== Immunoglobulin-binding protein 1 (Igbp1), Mus musculus (entries 1 to 158 of 316) ==

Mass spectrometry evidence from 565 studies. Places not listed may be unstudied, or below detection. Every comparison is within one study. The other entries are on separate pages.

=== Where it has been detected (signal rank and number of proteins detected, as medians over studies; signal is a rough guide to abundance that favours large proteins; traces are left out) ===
• late 2-cell embryo | no. 350 of 5200 (2 studies, 330 to 370)
• late 1-cell embryo | no. 370 of 5200 (2 studies, 340 to 410)
• MII oocytes | no. 420 of 5200 (3 studies, 340 to 520)
• mini-oocytes | no. 590 of 6000 (1 study)
• full-grown oocytes | no. 470 of 3200 (2 studies, 380 to 560)
• oocytes | no. 470 of 2800 (6 studies, 300 to 1000)
• germinal vesicle oocytes | no. 600 of 3800 (2 studies, 510 to 700)
• 1-cell embryo | no. 460 of 2000 (2 studies, 420 to 500)
• morula | no. 550 of 2400 (4 studies, 350 to 980)
• oocytes and preimplantation embryos | no. 580 of 2600 (1 study)
• 2-cell embryo | no. 500 of 1800 (2 studies, 470 to 520)
• 4-cell embryo | no. 490 of 1700 (4 studies, 400 to 600)
• 8-cell embryo | no. 540 of 1900 (4 studies, 520 to 650)
• metaphase II oocytes | no. 510 of 1600 (1 study)
• mast cells | no. 1100 of 6600 (1 study)
• pancreatic epithelial cells | no. 1100 of 5400 (1 study)
• immortalized bone marrow-derived macrophages | no. 1000 of 4400 (5 studies, 910 to 1700)
• primary myoblasts | no. 1200 of 6000 (1 study)
• embryo | no. 1200 of 5400 (2 studies, 440 to 1900)
• immortalized macrophages | no. 960 of 3400 (2 studies, 450 to 1500)
• lens fiber cells | no. 830 of 2300 (1 study)
• femur | no. 1400 of 6200 (1 study)
• fetal liver HSPCs | no. 1100 of 3800 (1 study)
• LM3 cells | no. 1400 of 5800 (1 study)
• lens | no. 1000 of 3100 (2 studies, 980 to 1100)
• MPC3 cells | no. 950 of 2500 (1 study)
• Paneth cells | no. 1300 of 4600 (1 study)
• neuroblastoma tumor | no. 1700 of 8200 (2 studies, 1500 to 2000)
• BMA3.1A7 cells | no. 1400 of 5500 (1 study)
• renal proximal tubule cells | no. 860 of 2000 (1 study)
• C2C12 cells | no. 1500 of 6100 (2 studies, 1200 to 1900)
• blastocyst | no. 1300 of 4300 (4 studies, 820 to 1700)
• small cell lung cancer cells | no. 1500 of 5700 (1 study)
• forearm bone | no. 1600 of 6400 (1 study)
• BV-2 cells | no. 1500 of 6000 (5 studies, 1300 to 2100)
• colon (Mus musculus with Citrobacter rodentium) | no. 1400 of 4700 (1 study)
• pancreatic cancer cells | no. 1700 of 7100 (1 study)
• microglia | no. 1600 of 6100 (8 studies, middle half 1400 to 1700)
• granulosa cells | no. 1100 of 3200 (1 study)
• cultured microglia | no. 1700 of 7000 (1 study)
• CD8+ T cells | no. 1600 of 6600 (13 studies, middle half 1500 to 2100)
• aorta | no. 1300 of 4400 (3 studies, 1200 to 1800)
• Paneth cells (Mus musculus with Salmonella enterica) | no. 1400 of 4600 (1 study)
• reticulocytes | no. 900 of 1900 (1 study)
• γδT17 cells | no. 1600 of 6100 (1 study)
• blood progenitor cells | no. 1900 of 8300 (1 study)
• skin fibroblasts | no. 1600 of 5400 (1 study)
• podocytes | no. 1900 of 7400 (1 study)
• Hepa 1-6 cells | no. 1700 of 6100 (2 studies, 1300 to 2100)
• iKras PDAC cells | no. 1600 of 5100 (1 study)
• retinal progenitor cells | no. 1500 of 4700 (1 study)
• activated B cells | no. 2000 of 7800 (2 studies, 1900 to 2000)
• primary hepatocytes | no. 1600 of 4900 (2 studies, 950 to 2200)
• activated splenocytes | no. 1600 of 5000 (1 study)
• type II pneumocytes | no. 900 of 1600 (1 study)
• intestine | no. 2000 of 7600 (3 studies, 1200 to 2700)
• pelvis | no. 1800 of 6100 (1 study)
• somites | no. 2000 of 7500 (1 study)
• CGR8 cells | no. 1800 of 6000 (1 study)
• tenocytes | no. 1800 of 6200 (1 study)
• paw skin | no. 2000 of 6900 (2 studies, 1900 to 2000)
• anterior presomitic mesoderm | no. 2100 of 7500 (1 study)
• embryonic stem cells | no. 1700 of 5000 (23 studies, middle half 1600 to 2200)
• posterior presomitic mesoderm | no. 2000 of 7400 (1 study)
• bEnd.3 cells | no. 1700 of 5300 (2 studies, 1500 to 1900)
• ML-1 cells | no. 2000 of 7000 (1 study)
• kidney cortex | no. 1000 of 1800 (1 study)
• B16-F10 cells | no. 2100 of 7400 (1 study)
• NIH-3T3 cells | no. 1800 of 5300 (6 studies, 900 to 2300)
• thymus | no. 2200 of 7800 (3 studies, 1900 to 2600)
• glomerulus | no. 1800 of 5100 (4 studies, 1200 to 2900)
• RAW264.7 cells | no. 1700 of 4900 (5 studies, 780 to 2700)
• abscess interface (Mus musculus with Staphylococcus aureus) | no. 1200 of 2200 (1 study)
• kidney abscess (Mus musculus with Staphylococcus aureus) | no. 1100 of 2100 (1 study)
• cardiac outflow tract | no. 2000 of 6200 (1 study)
• Ba/F3 cells | no. 1800 of 5300 (2 studies, 1400 to 2200)
• NCU10K cells | no. 1500 of 3600 (1 study)
• CD4+ T cells | no. 2100 of 7100 (7 studies, 1800 to 3000)
• pancreas | no. 2200 of 7400 (2 studies, 2100 to 2300)
• spleen | no. 2000 of 6300 (12 studies, middle half 1700 to 2400)
• bone marrow-derived macrophages | no. 2000 of 6100 (9 studies, middle half 1800 to 2100)
• neural stem cells | no. 1600 of 4000 (3 studies, 1500 to 2000)
• left ventricle | no. 1800 of 4800 (5 studies, 1200 to 2400)
• cardiomyocytes | no. 1600 of 3700 (2 studies, 850 to 2300)
• E0771 cells | no. 2000 of 6000 (1 study)
• forebrain | no. 2200 of 7600 (1 study)
• head | no. 2000 of 5800 (1 study)
• diaphragm | no. 2000 of 6100 (1 study)
• pre-B cells | no. 1400 of 3000 (2 studies, 1300 to 1600)
• gonadal adipose tissue | no. 2100 of 6400 (1 study)
• cortical neurons | no. 2000 of 5800 (6 studies, 1200 to 3600)
• pluripotent stem cells | no. 2200 of 7000 (1 study)
• right ventricle | no. 1900 of 4900 (3 studies, 1800 to 2000)
• embryonic fibroblasts | no. 2000 of 5500 (23 studies, middle half 1600 to 2400)
• liver | no. 1900 of 5200 (72 studies, middle half 1700 to 2300)
• CLU177 cells | no. 1700 of 4100 (1 study)
• sciatic nerve | no. 2100 of 6400 (5 studies, 1300 to 2800)
• gastruloids | no. 1900 of 5000 (1 study)
• calvaria | no. 1800 of 4600 (1 study)
• brown adipose tissue | no. 1800 of 4600 (7 studies, 1200 to 3200)
• leukemia stem cells | no. 2100 of 6100 (2 studies, 1900 to 2300)
• epididymal white adipose tissue | no. 2000 of 5500 (4 studies, 1700 to 2300)
• lung neutrophils | no. 1800 of 4200 (1 study)
• lung fibroblasts | no. 2300 of 7100 (1 study)
• muscle | no. 1600 of 3500 (2 studies, 1600 to 1700)
• cytotoxic T cells | no. 2200 of 6600 (5 studies, 1800 to 2800)
• thalamus | no. 2600 of 8800 (1 study)
• stomach | no. 2400 of 7700 (3 studies, 2300 to 2600)
• heart | no. 1800 of 4100 (25 studies, middle half 1500 to 1900)
• C2C12 myoblasts | no. 1100 of 1700 (1 study)
• soleus muscle | no. 1900 of 4800 (5 studies, 1200 to 2500)
• jejunum | no. 2100 of 5400 (3 studies, 2000 to 2700)
• bone marrow | no. 2400 of 7600 (2 studies, 2300 to 2500)
• left atrium | no. 2000 of 5300 (2 studies, 2000 to 2100)
• GT1-7 cells | no. 1700 of 3700 (1 study)
• colon | no. 2200 of 6100 (6 studies, 1000 to 3800)
• pancreatic cancer organoids | no. 2000 of 5100 (1 study)
• J774A.1 cells | no. 2200 of 5900 (1 study)
• spleen T cells | no. 1700 of 3300 (1 study)
• induced regulatory T cells | no. 1800 of 3800 (1 study)
• mammary tumor cells | no. 1500 of 2800 (2 studies, 1100 to 1900)
• Th17 cells | no. 2300 of 6000 (1 study)
• peritoneal macrophages | no. 2400 of 6800 (1 study)
• sublingual gland | no. 1800 of 3900 (1 study)
• calvarial osteoblasts | no. 2000 of 4800 (1 study)
• large intestine | no. 2500 of 7300 (1 study)
• B cells | no. 2300 of 6000 (3 studies, 2000 to 2300)
• Hoxb8-derived macrophages | no. 2100 of 5100 (2 studies, 1900 to 2300)
• intestinal organoids | no. 2100 of 5300 (2 studies, 2000 to 2300)
• muscle satellite cells | no. 1500 of 2700 (1 study)
• cardiac endothelial cells | no. 1400 of 2100 (1 study)
• muscle stem cells | no. 2300 of 5900 (2 studies, 2200 to 2300)
• peripheral nerve | no. 1600 of 2900 (1 study)
• kidney tubules | no. 2400 of 6600 (1 study)
• fibroblasts | no. 2400 of 6400 (2 studies, 2200 to 2600)
• peritoneal mast cells | no. 2000 of 4700 (1 study)
• adipose tissue | no. 2400 of 6500 (1 study)
• rectus femoris muscle | no. 1600 of 2700 (1 study)
• Th2 cells | no. 2500 of 7200 (2 studies, 2300 to 2800)
• glomeruli | no. 3000 of 9700 (1 study)
• right atrium | no. 2200 of 5500 (2 studies, 2000 to 2500)
• gonadal white adipocytes | no. 2600 of 7600 (1 study)
• subcutaneous white adipose tissue | no. 2400 of 6100 (3 studies, 2100 to 2800)
• Pfa1 embryonic fibroblasts | no. 1600 of 2800 (1 study)
• spleen B cells | no. 2300 of 5900 (2 studies, 2300 to 2400)
• lung | no. 2400 of 6000 (16 studies, middle half 1400 to 2700)
• preCFU-E bone marrow progenitors | no. 2100 of 4400 (1 study)
• preMegE bone marrow progenitors | no. 2000 of 4200 (1 study)
• skeletal muscle | no. 1900 of 3800 (8 studies, middle half 1500 to 2000)
• osteoclasts | no. 1800 of 3400 (1 study)
• kidney medullary cells | no. 2000 of 4200 (1 study)
• heart left ventricle | no. 2100 of 4600 (2 studies, 1500 to 2800)
• spinal cord stem cell cultures | no. 2200 of 4900 (1 study)
• neocortex | no. 2300 of 5100 (1 study)
• macrophages | no. 2400 of 5500 (2 studies, 1700 to 3000)
• cecum | no. 2100 of 4200 (1 study)
• embryonic cerebral cortex | no. 2500 of 6200 (2 studies, 2300 to 2700)
• reprogrammed hepatocytes | no. 2000 of 3800 (1 study)